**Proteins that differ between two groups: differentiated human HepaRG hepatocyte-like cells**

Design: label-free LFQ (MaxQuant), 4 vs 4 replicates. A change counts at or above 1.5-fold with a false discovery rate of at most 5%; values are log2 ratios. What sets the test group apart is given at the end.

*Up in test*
  H3C1/H3-4 | +4.1, q=6e-05
  H4C1 | +4.0, q=6e-05
  H2BC21/H2BC3/H2BC17/… | +3.5, q=0.02
  H2AC6/H2AC25/H2AC4 | +3.3, q=0.03
  H2AC14/H2AC12/H2AJ/… | +2.9, q=0.005
  H2BC13/H2BC14/H2BC15/… | +2.7, q=0.004
  H2AZ2/H2AZ1 | +2.1, q=0.04
  MFGE8 | +1.9, q=1e-05
  HTRA1 | +1.9, q=0.0003
  SERPINE1 | +1.8, q=0.001
  TGFBI | +1.7, q=0.0006
  RTN3 | +1.6, q=0.04
  VTN | +1.6, q=0.005
  LMNA | +1.4, q=0.03
  MYOF | +1.4, q=0.0002
  CD59 | +1.4, q=0.001
  S100A8 | +1.3, q=0.002
  GGT5 | +1.3, q=0.0005
  COX6A1 | +1.2, q=0.0006
  SUSD2 | +1.2, q=8e-05
  NDUFA12 | +1.2, q=7e-05
  GSR | +1.2, q=0.04
  ANXA3 | +1.2, q=0.001
  MME | +1.1, q=0.002
  BST2 | +1.1, q=0.002
  GNG12 | +1.1, q=0.002
  TPM1 | +1.1, q=0.0005
  CORO1C | +1.1, q=0.03
  TGM2 | +1.0, q=0.0002
  LMF2 | +1.0, q=0.003
  ITGAV | +1.0, q=0.0007
  GYS1 | +1.0, q=0.001
  UQCR10 | +1.0, q=0.005
  ITGA3 | +1.0, q=6e-05
  CDA | +1.0, q=0.0008
  ANXA1 | +0.9, q=8e-05
  TOMM5 | +0.9, q=0.007
  MAOA | +0.9, q=0.0002
  ALDH3A1 | +0.9, q=0.0002
  S100A9 | +0.9, q=0.007
  ANPEP | +0.9, q=0.002
  GYG1 | +0.9, q=0.02
  STOM | +0.9, q=0.001
  CAV1 | +0.9, q=0.001
  CAVIN3 | +0.9, q=0.002
  ATP2B4 | +0.9, q=0.0006
  LGALS1 | +0.8, q=0.0001
  STEAP3 | +0.8, q=0.002
  FLNA | +0.8, q=0.0005
  ANXA8L1 | +0.8, q=0.008
  MGST3 | +0.8, q=0.0005
  APMAP | +0.8, q=0.0005
  ITGB5 | +0.8, q=0.01
  PPL | +0.8, q=0.02
  RCN2 | +0.8, q=0.0002
  NIPSNAP2 | +0.8, q=0.0007
  ACTC1/ACTA1/ACTG2/… | +0.8, q=0.007
  PLEC | +0.8, q=0.01
  ATP5MK | +0.8, q=0.02
  CISD1 | +0.8, q=0.0004
  RRAS | +0.8, q=0.004
  COX7A2 | +0.8, q=0.0002
  BAG3 | +0.7, q=0.003
  PKM | +0.7, q=8e-05
  ADSS1 | +0.7, q=0.004
  EHD2 | +0.7, q=0.0002
  CAVIN1 | +0.7, q=0.001
  ANXA2/ANXA2P2 | +0.7, q=0.001
  PLOD2 | +0.7, q=0.003
  GNB1 | +0.7, q=0.002
  ATP5MG | +0.7, q=0.0003
  NDUFB5 | +0.7, q=0.003
  GNB2 | +0.7, q=0.01
  GNAI2 | +0.7, q=0.006
  UQCRFS1/UQCRFS1P1 | +0.7, q=0.002
  NDUFAF4 | +0.7, q=0.001
  NDUFB9 | +0.7, q=0.003
  ATP1B1 | +0.6, q=0.0008
  NDUFB7 | +0.6, q=0.01
  LDHA | +0.6, q=0.001
  SLC25A24 | +0.6, q=0.0007
  COX5B | +0.6, q=0.002
  ATP5PB | +0.6, q=0.002
  ABCC1 | +0.6, q=0.01
  SLC25A3 | +0.6, q=0.001
  PTGFRN | +0.6, q=0.009
  NNT | +0.6, q=0.001
  SLC2A1 | +0.6, q=0.01
  NCLN | +0.6, q=0.01
  LUC7L3 | +0.6, q=0.02
  ASPH | +0.6, q=0.0009
  GPD2 | +0.6, q=0.0005
  VDAC1 | +0.6, q=0.0008
  SORT1 | +0.6, q=0.02
  S100A10 | +0.6, q=0.004
  CALU | +0.6, q=0.003
  ATP1A1 | +0.6, q=0.001
  NDUFS5 | +0.6, q=0.004
  TXNRD1 | +0.6, q=0.003
  SLC25A5 | +0.6, q=0.0003

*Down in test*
  TF | -4.2, q=0.0002
  SERPINA1 | -3.9, q=1e-05
  ADH4 | -3.8, q=8e-05
  ALB | -3.7, q=1e-05
  ALDOB | -2.5, q=1e-05
  SULT2A1 | -2.4, q=1e-05
  FABP1 | -2.4, q=0.0004
  RBP4 | -2.2, q=8e-05
  HSD17B6 | -1.9, q=3e-05
  CYP2C9 | -1.9, q=3e-05
  ADH6 | -1.8, q=0.0001
  CYP2C8 | -1.7, q=0.001
  STARD10 | -1.7, q=6e-05
  CPS1 | -1.7, q=6e-05
  CYP3A4 | -1.7, q=8e-05
  FMO5 | -1.6, q=0.002
  PKLR | -1.6, q=8e-05
  HMGCS2 | -1.5, q=6e-05
  PEG10 | -1.5, q=0.001
  MAT1A | -1.5, q=7e-05
  CYP3A5 | -1.5, q=0.001
  ACSM2B | -1.5, q=3e-05
  CYP4F2 | -1.4, q=6e-05
  HPD | -1.4, q=0.0004
  GLYAT | -1.4, q=8e-05
  SRP14 | -1.4, q=2e-05
  SRP9 | -1.4, q=0.0003
  ADH1B | -1.4, q=6e-05
  ACSM2A | -1.3, q=3e-05
  GSTM1 | -1.3, q=0.002
  ADH1C | -1.3, q=8e-05
  GATM | -1.3, q=8e-05
  GAMT | -1.3, q=8e-05
  HP | -1.3, q=0.0005
  PIPOX | -1.2, q=0.001
  AGXT | -1.2, q=8e-05
  RPL38 | -1.2, q=0.005
  PCK2 | -1.2, q=8e-05
  SCP2 | -1.1, q=0.0004
  HAO1 | -1.1, q=9e-05
  GLUL | -1.1, q=8e-05
  ABRACL | -1.1, q=9e-05
  C4B/C4A | -1.0, q=0.001
  KHK | -1.0, q=0.0002
  AGMAT | -1.0, q=0.001
  SORD | -1.0, q=0.0006
  SHMT1 | -1.0, q=0.0001
  BAAT | -1.0, q=0.0005
  UGT2B15 | -1.0, q=0.001
  GNS | -1.0, q=0.003
  DLST | -1.0, q=6e-05
  GPD1 | -0.9, q=0.002
  EHHADH | -0.9, q=0.002
  IDI1 | -0.9, q=0.0001
  CTH | -0.9, q=0.003
  GCHFR | -0.9, q=0.004
  PBLD | -0.9, q=0.0001
  RRBP1 | -0.9, q=0.0002
  GCKR | -0.8, q=0.003
  CPPED1 | -0.8, q=0.004
  ACAA1 | -0.8, q=0.001
  GLDC | -0.8, q=0.001
  PIR | -0.8, q=0.0005
  CBS | -0.8, q=0.0009
  ACOX1 | -0.8, q=0.005
  UGDH | -0.8, q=8e-05
  UBE2D2/UBE2D3 | -0.8, q=0.02
  ADI1 | -0.8, q=0.001
  CYP4F3 | -0.8, q=0.004
  TRIM25 | -0.8, q=0.002
  SBDS | -0.7, q=0.0002
  SAA1/SAA2 | -0.7, q=0.007
  PSAT1 | -0.7, q=0.0007
  GSTA2 | -0.7, q=0.01
  PHGDH | -0.7, q=0.0003
  GALE | -0.7, q=0.001
  CRYL1 | -0.7, q=0.01
  PEBP1 | -0.7, q=0.002
  TRMT112 | -0.7, q=0.009
  EPHX2 | -0.7, q=0.0005
  HMGB2 | -0.7, q=0.006
  ALAD | -0.7, q=0.03
  FAU | -0.6, q=0.002
  SLC27A2 | -0.6, q=0.02
  A1CF | -0.6, q=0.02
  BTF3 | -0.6, q=0.005
  CLUH | -0.6, q=0.004
  RPS27 | -0.6, q=0.003
  AOX1 | -0.6, q=0.002
  CPD | -0.6, q=0.01
  MRPL14 | -0.6, q=0.05
  HARS1 | -0.6, q=0.009
  CES2 | -0.6, q=0.01
  ACAT2 | -0.6, q=0.003
  PLIN2 | -0.6, q=0.04
  RPL24 | -0.6, q=0.0004
  FDPS | -0.6, q=0.002
  RPS17 | -0.6, q=0.0006
  UAP1 | -0.6, q=0.04
  HDLBP | -0.6, q=0.002
  GSTO1 | -0.6, q=0.002
  RPL23 | -0.6, q=0.004
  OS9 | -0.6, q=0.007

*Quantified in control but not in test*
  ACOT2 | 4/4 replicates
  APOA1 | 4/4 replicates
  ARG1 | 4/4 replicates
  POLDIP2 | 4/4 replicates
  GNMT | 4/4 replicates
  RAP1A | 4/4 replicates
  SAR1A | 4/4 replicates
  FDX1 | 4/4 replicates
  BDH1 | 4/4 replicates
  HMGCS1 | 4/4 replicates
  SCD | 4/4 replicates
  BHMT2 | 4/4 replicates
  UPB1 | 4/4 replicates
  OTC | 4/4 replicates
  MVD | 4/4 replicates
  HPGD | 4/4 replicates
  ENDOG | 4/4 replicates
  PBXIP1 | 4/4 replicates
  ZC3H15 | 4/4 replicates
  CUL5 | 4/4 replicates
  HGH1 | 4/4 replicates
  ASNS | 4/4 replicates

The comparison: high-dose deoxynivalenol vs DMSO vehicle. Differentiated human HepaRG hepatocyte-like cells were treated for 24 hours with the highest tested dose of deoxynivalenol or with DMSO vehicle. Deoxynivalenol blocks protein synthesis at the ribosome, and at this dose it also reduces cell number and induces apoptosis and DNA damage signalling.

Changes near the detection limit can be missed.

Histones rise up to about 18-fold. Matrix and wound-response proteins increase, including SERPINE1, TGFBI, HTRA1, vitronectin and transglutaminase 2. Enzymes of peroxisomal fatty acid oxidation (ACOX1, EHHADH), ketogenesis (HMGCS2, BDH1) and liver-specific metabolism fall or are not detected after treatment; because cell number drops at this dose, dying cells may contribute to the changes.